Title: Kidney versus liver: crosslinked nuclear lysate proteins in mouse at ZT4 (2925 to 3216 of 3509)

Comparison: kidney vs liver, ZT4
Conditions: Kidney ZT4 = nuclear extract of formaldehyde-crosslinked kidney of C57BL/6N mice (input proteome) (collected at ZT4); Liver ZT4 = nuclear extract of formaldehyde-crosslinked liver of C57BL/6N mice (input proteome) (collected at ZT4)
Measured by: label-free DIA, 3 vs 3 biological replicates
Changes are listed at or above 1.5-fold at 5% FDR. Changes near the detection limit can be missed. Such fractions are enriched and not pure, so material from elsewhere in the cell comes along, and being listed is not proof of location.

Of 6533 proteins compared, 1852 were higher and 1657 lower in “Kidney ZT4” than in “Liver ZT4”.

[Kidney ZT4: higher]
Braf (Serine/threonine-protein kinase B-raf) — 1.8×, 3/3 agree
Ndel1 (Nuclear distribution protein nudE-like 1) — 1.8×, 3/3 agree
Crat (Carnitine O-acetyltransferase) — 1.8×, 3/3 agree
Ssbp1 (Single-stranded DNA-binding protein, mitochondrial) — 1.8×, 3/3 agree
Tsfm (Elongation factor Ts, mitochondrial) — 1.8×, 3/3 agree
Znrd2 (Protein ZNRD2) — 1.8×, 3/3 agree
Ndufa2 (NADH dehydrogenase [ubiquinone] 1 alpha subcomplex subunit 2) — 1.8×, 3/3 agree
Rab7a (Ras-related protein Rab-7a) — 1.8×, 3/3 agree
Dda1 (DET1- and DDB1-associated protein 1) — 1.8×, 3/3 agree
Niban1 (Protein Niban 1) — 1.8×, 3/3 agree
Fkbp2 (Peptidyl-prolyl cis-trans isomerase FKBP2) — 1.8×, 3/3 agree
Gtpbp3 (5-taurinomethyluridine-[tRNA] synthase subunit GTPB3, mitochondrial) — 1.8×, 3/3 agree
Tab1 (TGF-beta-activated kinase 1 and MAP3K7-binding protein 1) — 1.8×, 3/3 agree
Osbpl8 (Oxysterol-binding protein-related protein 8) — 1.8×, 3/3 agree
Mob1b (MOB kinase activator 1B) — 1.8×, 3/3 agree
Rffl (E3 ubiquitin-protein ligase rififylin) — 1.8×, 3/3 agree
Napg (Gamma-soluble NSF attachment protein) — 1.8×, 3/3 agree
Bet1l (BET1-like protein) — 1.8×, 3/3 agree
Vdac1 (Non-selective voltage-gated ion channel VDAC1) — 1.8×, 3/3 agree
Actr1b (Beta-centractin) — 1.8×, 3/3 agree
Myg1 (MYG1 exonuclease) — 1.8×, 3/3 agree
Ptges2 (Prostaglandin E synthase 2) — 1.8×, 3/3 agree
Rell1 (RELT-like protein 1) — 1.8×, 3/3 agree
Camk2g (Calcium/calmodulin-dependent protein kinase type II subunit gamma) — 1.8×, 3/3 agree
Dglucy (D-glutamate cyclase, mitochondrial) — 1.8×, 3/3 agree
Dach1 (Dachshund homolog 1) — 1.7×, 3/3 agree
Tubb4b (Tubulin beta-4B chain) — 1.7×, 3/3 agree
Hnrnpa1 (Heterogeneous nuclear ribonucleoprotein A1) — 1.7×, 3/3 agree
Nfs1 (Cysteine desulfurase) — 1.7×, 3/3 agree
Mrps22 (Small ribosomal subunit protein mS22) — 1.7×, 3/3 agree
Arhgef7 (Rho guanine nucleotide exchange factor 7) — 1.7×, 3/3 agree
Qrsl1 (Glutamyl-tRNA(Gln) amidotransferase subunit A, mitochondrial) — 1.7×, 3/3 agree
Clpp (ATP-dependent Clp protease proteolytic subunit, mitochondrial) — 1.7×, 3/3 agree
Actn4 (Alpha-actinin-4) — 1.7×, 3/3 agree
Gramd4 (GRAM domain-containing protein 4) — 1.7×, 3/3 agree
Mapkapk2 (MAP kinase-activated protein kinase 2) — 1.7×, 3/3 agree
Set (Protein SET) — 1.7×, 3/3 agree
Rnf113a2 (Ring finger protein 113A2) — 1.7×, 3/3 agree
Uqcrfs1 (Cytochrome b-c1 complex subunit Rieske, mitochondrial) — 1.7×, 3/3 agree
Apeh (Acylamino-acid-releasing enzyme) — 1.7×, 3/3 agree
Serpinb9 (Leukocyte elastase inhibitor) — 1.7×, 3/3 agree
Rprd1a (Regulation of nuclear pre-mRNA domain-containing protein 1A) — 1.7×, 3/3 agree
Des (Desmin) — 1.7×, 3/3 agree
Snx18 (Sorting nexin-18) — 1.7×, 3/3 agree
Akap10 (A-kinase anchor protein 10, mitochondrial) — 1.7×, 3/3 agree
Cttn (Src substrate cortactin) — 1.7×, 3/3 agree
Adss2 (Adenylosuccinate synthetase isozyme 2) — 1.7×, 3/3 agree
Ubac1 (Ubiquitin-associated domain-containing protein 1) — 1.7×, 3/3 agree
Dock1 (Dedicator of cytokinesis protein 1) — 1.7×, 3/3 agree
Borcs5 (BLOC-1-related complex subunit 5) — 1.7×, 3/3 agree
Med21 (Mediator of RNA polymerase II transcription subunit 21) — 1.7×, 3/3 agree
Pcbd1 (Pterin-4-alpha-carbinolamine dehydratase) — 1.7×, 3/3 agree
Mrpl53 (Large ribosomal subunit protein mL53) — 1.7×, 3/3 agree
Septin2 (Septin-2) — 1.7×, 3/3 agree
Kxd1 (KxDL motif-containing protein 1) — 1.7×, 3/3 agree
Chtop (Chromatin target of PRMT1 protein) — 1.7×, 3/3 agree
Synrg (Synergin gamma) — 1.7×, 3/3 agree
Hmg20a (High mobility group protein 20A) — 1.7×, 3/3 agree
Igf2r (Cation-independent mannose-6-phosphate receptor) — 1.7×, 3/3 agree
Nos1ap (Carboxyl-terminal PDZ ligand of neuronal nitric oxide synthase protein) — 1.7×, 3/3 agree
Pdp2 ([Pyruvate dehydrogenase [acetyl-transferring]]-phosphatase 2, mitochondrial) — 1.7×, 3/3 agree
Prkag2 (5'-AMP-activated protein kinase subunit gamma-2) — 1.7×, 3/3 agree
Commd2 (COMM domain-containing protein 2) — 1.7×, 3/3 agree
Arpc1a (Actin-related protein 2/3 complex subunit 1A) — 1.7×, 3/3 agree
Tmed4 (Transmembrane emp24 domain-containing protein 4) — 1.7×, 3/3 agree
Atp5f1b (ATP synthase F(1) complex catalytic subunit beta, mitochondrial) — 1.7×, 3/3 agree
Nme1 (Nucleoside diphosphate kinase A) — 1.7×, 3/3 agree
Golga5 (Golgin subfamily A member 5) — 1.7×, 3/3 agree
Ndufs2 (NADH dehydrogenase [ubiquinone] iron-sulfur protein 2, mitochondrial) — 1.7×, 3/3 agree
Ndufb10 (NADH dehydrogenase [ubiquinone] 1 beta subcomplex subunit 10) — 1.7×, 3/3 agree
Ivd (Isovaleryl-CoA dehydrogenase, mitochondrial) — 1.7×, 3/3 agree
Shank3 (SH3 and multiple ankyrin repeat domains protein 3) — 1.7×, 3/3 agree
Ube2h (Ubiquitin-conjugating enzyme E2 H) — 1.7×, 3/3 agree
Nasp (Nuclear autoantigenic sperm protein) — 1.7×, 3/3 agree
Mapkapk3 (MAP kinase-activated protein kinase 3) — 1.7×, 3/3 agree
Rab21 (Ras-related protein Rab-21) — 1.7×, 3/3 agree
Irf2bpl (Probable E3 ubiquitin-protein ligase IRF2BPL) — 1.7×, 3/3 agree
Mtg1 (Mitochondrial ribosome-associated GTPase 1) — 1.7×, 3/3 agree
Khdrbs3 (KH domain-containing, RNA-binding, signal transduction-associated protein 3) — 1.7×, 3/3 agree
Mrpl30 (Large ribosomal subunit protein uL30m) — 1.7×, 3/3 agree
Ndufa5 (NADH dehydrogenase [ubiquinone] 1 alpha subcomplex subunit 5) — 1.7×, 3/3 agree
Cirbp (Cold-inducible RNA-binding protein) — 1.7×, 3/3 agree
Mrps28 (Small ribosomal subunit protein bS1m) — 1.7×, 3/3 agree
Gnai2 (Guanine nucleotide-binding protein G(i) subunit alpha-2) — 1.7×, 3/3 agree
Txnrd1 (Thioredoxin reductase 1, cytoplasmic) — 1.7×, 3/3 agree
Arl6ip1 (ADP-ribosylation factor-like protein 6-interacting protein 1) — 1.7×, 3/3 agree
Bicd2 (Protein bicaudal D homolog 2) — 1.7×, 3/3 agree
Mrps18b (Small ribosomal subunit protein mS40) — 1.7×, 3/3 agree
Luzp1 (Leucine zipper protein 1) — 1.7×, 3/3 agree
H1-0 (Histone H1.0) — 1.7×, 3/3 agree
Nudc (Nuclear migration protein nudC) — 1.7×, 3/3 agree
Aip (AH receptor-interacting protein) — 1.7×, 3/3 agree
Tor1b (Torsin-1B) — 1.7×, 3/3 agree
Arpp19 (cAMP-regulated phosphoprotein 19) — 1.7×, 3/3 agree
Rab5c (Ras-related protein Rab-5C) — 1.7×, 3/3 agree
Eng (Endoglin) — 1.7×, 3/3 agree
Galk2 (N-acetylgalactosamine kinase) — 1.7×, 3/3 agree
Q8VE95 (UPF0598 protein C8orf82 homolog) — 1.7×, 3/3 agree
Gga1 (ADP-ribosylation factor-binding protein GGA1) — 1.7×, 3/3 agree
Gna13 (Guanine nucleotide-binding protein subunit alpha-13) — 1.7×, 3/3 agree
Ppp1cb (Serine/threonine-protein phosphatase PP1-beta catalytic subunit) — 1.7×, 3/3 agree
Vamp3 (Vesicle-associated membrane protein 3) — 1.7×, 3/3 agree
Itih4 (Inter alpha-trypsin inhibitor, heavy chain 4) — 1.7×, 3/3 agree
Tusc3 (Dolichyl-diphosphooligosaccharide--protein glycosyltransferase subunit TUSC3) — 1.7×, 3/3 agree
Specc1l (Cytospin-A) — 1.7×, 3/3 agree
Myh14 (Myosin-14) — 1.7×, 3/3 agree
Mrpl27 (Large ribosomal subunit protein bL27m) — 1.7×, 3/3 agree
Mif (Macrophage migration inhibitory factor) — 1.7×, 3/3 agree
Aldh6a1 (Methylmalonate-semialdehyde/malonate-semialdehyde dehydrogenase [acylating], mitochondrial) — 1.7×, 3/3 agree
Ube2i (SUMO-conjugating enzyme UBC9) — 1.7×, 3/3 agree
Ppp3ca (Protein phosphatase 3 catalytic subunit alpha) — 1.7×, 3/3 agree
Snx2 (Sorting nexin-2) — 1.7×, 3/3 agree
Mff (Mitochondrial fission factor) — 1.7×, 3/3 agree
Sf3b4 (Splicing factor 3B subunit 4) — 1.7×, 3/3 agree
Myo1c (Unconventional myosin-Ic) — 1.7×, 3/3 agree
Rcor3 (REST corepressor 3) — 1.7×, 3/3 agree
Ncoa3 (Nuclear receptor coactivator 3) — 1.7×, 3/3 agree
Rbm7 (RNA-binding protein 7) — 1.7×, 3/3 agree
Ttc4 (Tetratricopeptide repeat protein 4) — 1.7×, 3/3 agree
Casc3 (Protein CASC3) — 1.7×, 3/3 agree
Pin1 (Peptidyl-prolyl cis-trans isomerase NIMA-interacting 1) — 1.7×, 3/3 agree
Psmf1 (Proteasome inhibitor PI31 subunit) — 1.7×, 3/3 agree
Acnat1 (Acyl-coenzyme A amino acid N-acyltransferase 1) — 1.7×, 3/3 agree
Ppil1 (Peptidyl-prolyl cis-trans isomerase-like 1) — 1.7×, 3/3 agree
Rcn1 (Reticulocalbin-1) — 1.7×, 3/3 agree
Cd38 (ADP-ribosyl cyclase/cyclic ADP-ribose hydrolase 1) — 1.7×, 3/3 agree
Tra2a (Transformer-2 protein homolog alpha) — 1.7×, 3/3 agree
Pear1 (Platelet endothelial aggregation receptor 1) — 1.7×, 3/3 agree
Dut (Deoxyuridine 5'-triphosphate nucleotidohydrolase) — 1.7×, 3/3 agree
Serpina1d (Alpha-1-antitrypsin 1-4) — 1.7×, 3/3 agree
Ubqln4 (Ubiquilin-4) — 1.7×, 3/3 agree
Ppme1 (Protein phosphatase methylesterase 1) — 1.7×, 3/3 agree
Cd2ap (CD2-associated protein) — 1.7×, 3/3 agree
Znf330 (Zinc finger protein 330) — 1.7×, 3/3 agree
Sumf1 (Formylglycine-generating enzyme) — 1.7×, 3/3 agree
Ankrd49 (Ankyrin repeat domain-containing protein 49) — 1.7×, 3/3 agree
Ndufv2 (NADH dehydrogenase [ubiquinone] flavoprotein 2, mitochondrial) — 1.7×, 3/3 agree
Wbp2 (WW domain-binding protein 2) — 1.7×, 3/3 agree
Nudt5 (ADP-sugar pyrophosphatase) — 1.7×, 3/3 agree
Cp (Ceruloplasmin) — 1.7×, 3/3 agree
G3bp1 (Ras GTPase-activating protein-binding protein 1) — 1.7×, 3/3 agree
Mtrf1l (Peptide chain release factor 1-like, mitochondrial) — 1.6×, 3/3 agree
Orm1 (Alpha-1-acid glycoprotein 1) — 1.6×, 3/3 agree
Mettl27 (Isoform of Q8BGM4, Methyltransferase like 27) — 1.6×, 3/3 agree
Stx16 (Syntaxin-16) — 1.6×, 3/3 agree
Phc2 (Polyhomeotic-like protein 2) — 1.6×, 3/3 agree

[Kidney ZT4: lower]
Bin2 (Bridging integrator 2) — 1.7×, 3/3 agree
Pds5b (Sister chromatid cohesion protein PDS5 homolog B) — 1.7×, 3/3 agree
Oxr1 (Oxidation resistance protein 1) — 1.7×, 3/3 agree
Psma4 (Proteasome subunit alpha type-4) — 1.7×, 3/3 agree
Rdh16f2 (Cis-retinol/3alpha hydroxysterol short-chain dehydrogenase-like protein) — 1.7×, 3/3 agree
Txndc5 (Thioredoxin domain-containing protein 5) — 1.7×, 3/3 agree
Ipo8 (Importin-8) — 1.7×, 3/3 agree
Alg11 (GDP-Man:Man(3)GlcNAc(2)-PP-Dol alpha-1,2-mannosyltransferase) — 1.7×, 2/2 agree
Decr1 (2,4-dienoyl-CoA reductase [(3E)-enoyl-CoA-producing], mitochondrial) — 1.7×, 3/3 agree
Rbm12b2 (RNA-binding protein 12B-B) — 1.7×, 3/3 agree
Ptms (Parathymosin) — 1.7×, 3/3 agree
Hars1 (Histidine--tRNA ligase, cytoplasmic) — 1.7×, 3/3 agree
Fggy (FGGY carbohydrate kinase domain-containing protein) — 1.7×, 3/3 agree
Mavs (Mitochondrial antiviral-signaling protein) — 1.7×, 3/3 agree
Fam136a (Protein FAM136A) — 1.7×, 3/3 agree
Rps5 (Small ribosomal subunit protein uS7) — 1.7×, 3/3 agree
Septin9 (Septin-9) — 1.7×, 3/3 agree
Ppbp (Chemokine subfamily B Cys-X-Cys) — 1.7×, 3/3 agree
Mrto4 (mRNA turnover protein 4 homolog) — 1.7×, 3/3 agree
Yars1 (Tyrosine--tRNA ligase, cytoplasmic) — 1.7×, 3/3 agree
Surf4 (Surfeit locus protein 4) — 1.7×, 3/3 agree
Robo1 (Roundabout homolog 1) — 1.7×, 3/3 agree
Pcf11 (Pre-mRNA cleavage complex 2 protein Pcf11) — 1.7×, 3/3 agree
Ddx1 (ATP-dependent RNA helicase DDX1) — 1.7×, 3/3 agree
Hectd1 (E3 ubiquitin-protein ligase HECTD1) — 1.7×, 3/3 agree
Gtf3c4 (General transcription factor 3C polypeptide 4) — 1.7×, 3/3 agree
Dnajc3 (DnaJ homolog subfamily C member 3) — 1.7×, 3/3 agree
Grb7 (Growth factor receptor-bound protein 7) — 1.7×, 3/3 agree
Plxnb1 (Plexin-B1) — 1.7×, 3/3 agree
Scp2 (Sterol carrier protein 2) — 1.7×, 3/3 agree
Eif2b4 (Translation initiation factor eIF2B subunit delta) — 1.7×, 3/3 agree
Arhgap35 (Rho GTPase-activating protein 35) — 1.7×, 3/3 agree
Dnttip2 (Deoxynucleotidyltransferase terminal-interacting protein 2) — 1.7×, 3/3 agree
Use1 (Vesicle transport protein USE1) — 1.7×, 3/3 agree
Cpne1 (Copine-1) — 1.7×, 3/3 agree
Tor1aip1 (Torsin-1A-interacting protein 1) — 1.7×, 3/3 agree
Zbtb7b (Zinc finger and BTB domain-containing protein 7B) — 1.7×, 3/3 agree
Gmfg (Glia maturation factor gamma) — 1.7×, 3/3 agree
Rbms1 (RNA-binding motif, single-stranded-interacting protein 1) — 1.7×, 3/3 agree
Polr2b (DNA-directed RNA polymerase II subunit RPB2) — 1.7×, 3/3 agree
Larp4b (La-related protein 4B) — 1.7×, 3/3 agree
Numb (Protein numb homolog) — 1.7×, 3/3 agree
Col3a1 (Collagen alpha-1(III) chain) — 1.7×, 3/3 agree
Rpp30 (Ribonuclease P protein subunit p30) — 1.7×, 3/3 agree
Rer1 (Protein RER1) — 1.7×, 3/3 agree
Sacm1l (Phosphatidylinositol-3-phosphatase SAC1) — 1.7×, 3/3 agree
Clpx (ATP-dependent clpX-like chaperone, mitochondrial) — 1.7×, 3/3 agree
Ranbp2 (E3 SUMO-protein ligase RanBP2) — 1.7×, 3/3 agree
Polr2a (DNA-directed RNA polymerase II subunit RPB1) — 1.7×, 3/3 agree
Nanp (N-acylneuraminate-9-phosphatase) — 1.7×, 3/3 agree
Shpk (Sedoheptulokinase) — 1.7×, 3/3 agree
Ecm1 (Extracellular matrix protein 1) — 1.7×, 3/3 agree
Exosc3 (Exosome complex component RRP40) — 1.7×, 3/3 agree
Rab3gap2 (Rab3 GTPase-activating protein non-catalytic subunit) — 1.7×, 3/3 agree
Exosc5 (Exosome complex component RRP46) — 1.7×, 3/3 agree
Cpsf6 (Cleavage and polyadenylation specificity factor subunit 6) — 1.7×, 3/3 agree
Rpl31 (Large ribosomal subunit protein eL31) — 1.7×, 3/3 agree
Zhx1 (Zinc fingers and homeoboxes protein 1) — 1.7×, 3/3 agree
Cpt1a (Carnitine O-palmitoyltransferase 1, liver isoform) — 1.7×, 3/3 agree
Cdc5l (Cell division cycle 5-like protein) — 1.7×, 3/3 agree
Tjp2 (Tight junction protein 2) — 1.7×, 3/3 agree
Tbl1x (F-box-like/WD repeat-containing protein TBL1X) — 1.7×, 3/3 agree
Impdh2 (Inosine-5'-monophosphate dehydrogenase 2) — 1.7×, 3/3 agree
Znf280c (Zinc finger protein 280C) — 1.7×, 3/3 agree
Tysnd1 (Peroxisomal leader peptide-processing protease) — 1.7×, 3/3 agree
Inhca (Inhibitor of carbonic anhydrase) — 1.7×, 3/3 agree
Usp54 (Ubiquitin carboxyl-terminal hydrolase 54) — 1.7×, 2/2 agree
Zzz3 (ZZ-type zinc finger-containing protein 3) — 1.7×, 3/3 agree
Brd3 (Bromodomain-containing protein 3) — 1.7×, 3/3 agree
Secisbp2l (Selenocysteine insertion sequence-binding protein 2-like) — 1.7×, 3/3 agree
Vars2 (Valine--tRNA ligase, mitochondrial) — 1.7×, 3/3 agree
Cog7 (Conserved oligomeric Golgi complex subunit 7) — 1.7×, 3/3 agree
Timm21 (Mitochondrial import inner membrane translocase subunit Tim21) — 1.7×, 3/3 agree
Mars1 (Methionine--tRNA ligase, cytoplasmic) — 1.7×, 3/3 agree
Nup160 (Nuclear pore complex protein Nup160) — 1.7×, 3/3 agree
Trmt1l (tRNA (guanine(27)-N(2))-dimethyltransferase) — 1.7×, 3/3 agree
Slc35a3 (Isoform of Q8R1T4, Solute carrier family 35 (UDP-N-acetylglucosamine (UDP-GlcNAc) transporter), member 3) — 1.7×, 3/3 agree
Tnks1bp1 (182 kDa tankyrase-1-binding protein) — 1.7×, 3/3 agree
Rb1cc1 (RB1-inducible coiled-coil protein 1) — 1.7×, 2/2 agree
Hnrnpll (Heterogeneous nuclear ribonucleoprotein L-like) — 1.6×, 3/3 agree
Nbeal2 (Neurobeachin-like protein 2) — 1.6×, 3/3 agree
Rbm15 (RNA-binding protein 15) — 1.6×, 3/3 agree
Elp1 (Elongator complex protein 1) — 1.6×, 3/3 agree
Fer (Tyrosine-protein kinase Fer) — 1.6×, 2/2 agree
Mocs2 (Molybdopterin synthase catalytic subunit) — 1.6×, 3/3 agree
Dnajc1 (DnaJ homolog subfamily C member 1) — 1.6×, 3/3 agree
Irak4 (Interleukin-1 receptor-associated kinase 4) — 1.6×, 3/3 agree
Copa (Coatomer subunit alpha) — 1.6×, 3/3 agree
Abcf2 (ATP-binding cassette sub-family F member 2) — 1.6×, 3/3 agree
Crybg1 (Crystallin beta-gamma domain containing 1) — 1.6×, 3/3 agree
Timm44 (Mitochondrial import inner membrane translocase subunit TIM44) — 1.6×, 3/3 agree
Atp9b (Probable phospholipid-transporting ATPase IIB) — 1.6×, 3/3 agree
Las1l (Ribosomal biogenesis protein LAS1L) — 1.6×, 3/3 agree
rp9 (Retinitis pigmentosa 9 protein homolog) — 1.6×, 3/3 agree
Rrp1b (Ribosomal RNA processing protein 1 homolog B) — 1.6×, 3/3 agree
Surf1 (Surfeit locus protein 1) — 1.6×, 3/3 agree
Dars1 (Aspartate--tRNA ligase, cytoplasmic) — 1.6×, 3/3 agree
Nvl (Nuclear valosin-containing protein-like) — 1.6×, 2/2 agree
Sin3a (Paired amphipathic helix protein Sin3a) — 1.6×, 3/3 agree
Apex1 (DNA repair nuclease/redox regulator APEX1) — 1.6×, 3/3 agree
Ptprj (Receptor-type tyrosine-protein phosphatase eta) — 1.6×, 3/3 agree
Nmnat1 (Nicotinamide/nicotinic acid mononucleotide adenylyltransferase 1) — 1.6×, 3/3 agree
Nploc4 (Nuclear protein localization protein 4 homolog) — 1.6×, 3/3 agree
Top1 (DNA topoisomerase 1) — 1.6×, 3/3 agree
Shroom2 (Protein Shroom2) — 1.6×, 3/3 agree
Dhx8 (ATP-dependent RNA helicase DHX8) — 1.6×, 3/3 agree
Exosc7 (Exosome complex exonuclease RRP42) — 1.6×, 3/3 agree
Spcs2 (Signal peptidase complex subunit 2) — 1.6×, 3/3 agree
Lama1 (Laminin subunit alpha-1) — 1.6×, 3/3 agree
Odr4 (Protein odr-4 homolog) — 1.6×, 3/3 agree
Vdac3 (Non-selective voltage-gated ion channel VDAC3) — 1.6×, 3/3 agree
Eif3h (Eukaryotic translation initiation factor 3 subunit H) — 1.6×, 3/3 agree
Alas1 (5-aminolevulinate synthase, non-specific, mitochondrial) — 1.6×, 3/3 agree
Ipo7 (Importin-7) — 1.6×, 3/3 agree
Cdk5rap3 (CDK5 regulatory subunit-associated protein 3) — 1.6×, 3/3 agree
Galk1 (Galactokinase) — 1.6×, 3/3 agree
Nup210 (Nuclear pore membrane glycoprotein 210) — 1.6×, 3/3 agree
Clk3 (Dual specificity protein kinase CLK3) — 1.6×, 3/3 agree
Bmp2k (BMP-2-inducible protein kinase) — 1.6×, 3/3 agree
Rrp1 (Ribosomal RNA processing protein 1 homolog A) — 1.6×, 3/3 agree
Arpc1b (Actin-related protein 2/3 complex subunit 1B) — 1.6×, 3/3 agree
Fscn1 (Fascin) — 1.6×, 3/3 agree
Prkag1 (5'-AMP-activated protein kinase subunit gamma-1) — 1.6×, 3/3 agree
Msr1 (Macrophage scavenger receptor types I and II) — 1.6×, 2/2 agree
Rplp2 (Large ribosomal subunit protein P2) — 1.6×, 3/3 agree
Sh2b1 (SH2B adapter protein 1) — 1.6×, 3/3 agree
Rilp (Rab-interacting lysosomal protein) — 1.6×, 3/3 agree
Ctu1 (Cytoplasmic tRNA 2-thiolation protein 1) — 1.6×, 3/3 agree
Myo1e (Unconventional myosin-Ie) — 1.6×, 3/3 agree
U2surp (U2 snRNP-associated SURP motif-containing protein) — 1.6×, 3/3 agree
Rbck1 (RanBP-type and C3HC4-type zinc finger-containing protein 1) — 1.6×, 3/3 agree
Atxn3 (Ataxin-3) — 1.6×, 3/3 agree
Amt (Aminomethyltransferase, mitochondrial) — 1.6×, 3/3 agree
Usp9x (Ubiquitin carboxyl-terminal hydrolase 9X) — 1.6×, 3/3 agree
Itsn1 (Intersectin-1) — 1.6×, 3/3 agree
Rpsa (Small ribosomal subunit protein uS2) — 1.6×, 3/3 agree
Mphosph10 (U3 small nucleolar ribonucleoprotein protein MPP10) — 1.6×, 3/3 agree
Znf318 (Zinc finger protein 318) — 1.6×, 3/3 agree
Pdia4 (Protein disulfide-isomerase A4) — 1.6×, 3/3 agree
Gbp2 (Guanylate-binding protein 2) — 1.6×, 3/3 agree
Pum3 (Pumilio homolog 3) — 1.6×, 3/3 agree
Xrn1 (5'-3' exoribonuclease 1) — 1.6×, 2/2 agree
Nfic (Nuclear factor 1 C-type) — 1.6×, 3/3 agree
Adpgk (ADP-dependent glucokinase) — 1.6×, 3/3 agree
Rfc4 (Replication factor C subunit 4) — 1.6×, 3/3 agree
Ldha (L-lactate dehydrogenase A chain) — 1.6×, 3/3 agree